**Rattus norvegicus Atp5if1, ATPase inhibitor, mitochondrial [Q03344]**

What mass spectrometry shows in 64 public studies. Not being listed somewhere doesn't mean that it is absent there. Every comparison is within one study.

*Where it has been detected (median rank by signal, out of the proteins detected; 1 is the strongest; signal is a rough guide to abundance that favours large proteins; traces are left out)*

INS-1 cells: no. 91 of 5000 (1 study)
atrial cardiomyocytes: no. 150 of 4400 (1 study)
medial prefrontal cortex: no. 250 of 4500 (1 study)
right ventricle: no. 400 of 5300 (1 study)
nucleus accumbens: no. 540 of 5900 (2 studies, 50 to 1000)
kidney: no. 540 of 5100 (3 studies, 200 to 1300)
visual cortex: no. 390 of 1900 (1 study)
INS-1E cells: no. 760 of 6300 (2 studies, 540 to 980)
INS-1 832/13 cells: no. 610 of 3200 (1 study)
left ventricle: no. 820 of 5400 (1 study)
heart: no. 620 of 3100 (6 studies, 220 to 940)
cultured neuronal cells: no. 910 of 6300 (1 study)
hippocampus: no. 790 of 4800 (7 studies, 200 to 2200)
lung: no. 1100 of 7600 (2 studies, 830 to 1300)
right atrium: no. 970 of 5700 (1 study)
retina: no. 240 of 350 (1 study)
neocortex: no. 750 of 3300 (1 study)
bone marrow mesenchymal stromal cells: no. 1100 of 7300 (1 study)
cardiomyocytes: no. 850 of 4000 (3 studies, 130 to 1800)
left atrium: no. 1000 of 5600 (1 study)
cerebellar white matter: no. 970 of 4900 (1 study)
cerebellum molecular layer: no. 1000 of 5100 (1 study)
brain: no. 1000 of 3300 (7 studies, 560 to 2200)
spinal cord: no. 1300 of 5500 (4 studies, 560 to 3200)
cortical neurons: no. 1100 of 3300 (2 studies)
oligodendrocyte precursor cells: no. 1100 of 3400 (1 study)
cardiomyocyte-neuron co-culture: no. 1000 of 2500 (1 study)
heart ventricle: no. 1000 of 2100 (1 study)
liver: no. 1300 of 3300 (3 studies, 1300 to 1900)
frontal cortex: no. 1800 of 5800 (2 studies, 1500 to 2100)
heart left ventricle: no. 1400 of 3300 (3 studies, 1300 to 2000)
neurointermediate lobe of pituitary: no. 2100 of 7400 (2 studies, 2100 to 2200)
lateral septum: no. 1500 of 3800 (1 study)
colon: no. 1300 of 1800 (1 study)
PC12 cells: no. 1800 of 3700 (2 studies, 1200 to 2400)
spermatids: no. 2400 of 4200 (1 study)
skeletal muscle: no. 2300 of 3400 (1 study)
spermatocytes: no. 2700 of 4300 (1 study)
Sertoli cells: no. 3000 of 4400 (1 study)

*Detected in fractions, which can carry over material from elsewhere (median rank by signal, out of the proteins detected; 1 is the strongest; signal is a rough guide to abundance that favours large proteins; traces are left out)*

INS-1E cells, membranes: no. 230 of 9300 (1 study)
right ventricle, mitochondria: no. 450 of 2500 (1 study)
frontal cortex, synaptosomes: no. 1200 of 6700 (1 study)
INS-1E cells, nucleus: no. 2500 of 9300 (1 study)

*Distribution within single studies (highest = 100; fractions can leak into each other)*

right ventricle 100, left ventricle 28, right atrium 23, left atrium 20
kidney 100, testis 63, lung 24, skeletal muscle 9
fractions of INS-1E cells: membranes 100, whole 39, nucleus 6, cytoplasm 1

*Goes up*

angiotumoroid (tumor cells plus microvascular fragments) vs tumor cell spheroid, in angiotumoroids of primary rat breast tumor cells co-cultured with adipose-derived microvascular fragments in low-attachment culture vs spheroids of primary rat breast tumor cells grown in low-attachment culture: 1.7× (n=4)
angiotumoroid (tumor cells plus microvascular fragments) vs microvascular fragment spheroid, in angiotumoroids of primary rat breast tumor cells co-cultured with adipose-derived microvascular fragments in low-attachment culture vs spheroids of rat adipose-derived microvascular fragments grown in low-attachment culture: 2× (n=4)
7-day myotubes vs undifferentiated myoblasts, in membrane-enriched fraction of rat L6 myoblast cell line differentiated into myotubes: 1.5× (n=3)

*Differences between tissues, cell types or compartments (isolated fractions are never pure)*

cardiac fibroblasts vs cardiomyocytes, in Rattus norvegicus: 2.2× lower (n=3)
defect callus with scaffold vs contralateral bone, diabetic rats, 21 days, in femoral bone tissue of rats: 2.7× higher (n=4)
cytoplasm vs total lysate, in Rattus norvegicus INS-1E cells: 48× lower (n=3)
membrane fraction vs total lysate, in Rattus norvegicus INS-1E cells: 2× higher (n=3)
nucleus vs total lysate, in Rattus norvegicus INS-1E cells: 6.6× lower (n=3)
lung vs kidney, in Rattus norvegicus: 4.4× lower (n=4)
right atrium vs right ventricle, in heart tissue of rats: 4× lower (n=3)
leg muscle vs kidney, in Rattus norvegicus: 9.8× lower (n=4)
testis vs kidney, in Rattus norvegicus: 1.6× lower (n=4)